**GNAI2 Guanine nucleotide-binding protein G(i) subunit alpha-2 in Macaca fascicularis [A0A2K5V492]**

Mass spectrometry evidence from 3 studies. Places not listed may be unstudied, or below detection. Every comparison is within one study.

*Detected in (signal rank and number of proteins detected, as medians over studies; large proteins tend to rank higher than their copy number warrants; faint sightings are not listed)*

- spinal cord	rank 110 of 5200 (1 study)
- cerebral cortex	rank 190 of 5300 (1 study)
- liver	rank 780 of 4300 (1 study)

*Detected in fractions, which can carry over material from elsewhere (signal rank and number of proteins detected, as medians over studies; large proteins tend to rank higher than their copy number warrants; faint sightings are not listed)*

- cerebral cortex, synaptosomes	rank 1700 of 7900 (1 study)